**PSMC6, Proteasome 26S subunit, ATPase 6, Sus scrofa [A0A286ZXG4]**

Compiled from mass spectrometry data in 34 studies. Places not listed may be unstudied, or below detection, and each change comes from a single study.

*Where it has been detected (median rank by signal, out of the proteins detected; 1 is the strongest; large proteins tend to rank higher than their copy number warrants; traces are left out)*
granulosa cells: no. 280 of 3700 (2 studies, 150 to 400)
IPEC-J2 cells: no. 260 of 2000 (1 study)
left ventricle: no. 480 of 5000 (1 study)
IPEC-J2 cells (Sus scrofa with Salmonella enterica): no. 310 of 2100 (1 study)
right ventricle: no. 520 of 5000 (1 study)
pancreatic ductal organoids: no. 680 of 8300 (1 study)
left atrium: no. 590 of 5200 (1 study)
right atrium: no. 590 of 5200 (1 study)
peripheral blood mononuclear cells: no. 440 of 2800 (1 study)
endometrium: no. 620 of 5100 (1 study)
pancreas: no. 840 of 6500 (2 studies, 780 to 900)
longissimus dorsi muscle: no. 770 of 5100 (1 study)
airway leukocytes: no. 590 of 2400 (1 study)
lung: no. 840 of 4600 (1 study)
jejunum (Sus scrofa domesticus with Porcine epidemic diarrhea virus): no. 440 of 1300 (1 study)
lung: no. 840 of 4200 (2 studies, 630 to 1000)
cerebral cortex: no. 900 of 4600 (1 study)
caudate nucleus: no. 1000 of 5100 (1 study)
lung lower lobe: no. 820 of 3200 (1 study)
lung upper lobe: no. 790 of 2900 (1 study)
jejunum: no. 550 of 1300 (1 study)
heart: no. 740 of 2400 (1 study)
sperm: no. 590 of 1500 (2 studies, 470 to 720)
kidney: no. 890 of 3300 (1 study)
stomach fundus: no. 750 of 2400 (1 study)
ileum: no. 880 of 3300 (1 study)
heart left ventricle: no. 930 of 3500 (1 study)
liver: no. 960 of 3700 (2 studies, 920 to 1000)
cecum: no. 990 of 3500 (1 study)
duodenum: no. 1000 of 3500 (1 study)
pituitary gland: no. 1400 of 6400 (1 study)
anterior pituitary cells: no. 1400 of 6400 (1 study)
skeletal muscle: no. 990 of 3000 (1 study)
fermented sausage (Sus scrofa with Lactococcus lactis): no. 810 of 1900 (1 study)
oocytes: no. 770 of 1700 (1 study)
breast: no. 920 of 2200 (1 study)
stomach pylorus: no. 1100 of 3000 (1 study)
artery: no. 970 of 2100 (1 study)
sperm: no. 920 of 1700 (1 study)
distal colon: no. 1300 of 3200 (1 study)
proximal colon: no. 1400 of 3500 (1 study)
vocal fold: no. 1100 of 1600 (1 study)
jejunum: no. 1800 of 3500 (1 study)

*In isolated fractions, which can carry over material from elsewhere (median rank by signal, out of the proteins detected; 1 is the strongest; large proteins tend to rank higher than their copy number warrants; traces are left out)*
kidney, cytosol: no. 410 of 1600 (1 study)
liver, microsomes: no. 430 of 1600 (1 study)
liver, microsomes: no. 510 of 1800 (1 study)

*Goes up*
longissimus dorsi muscle of small-body Lijiang pigs | 6 months vs 0 months old, small-body Lijiang pigs | 1.8x (n=3)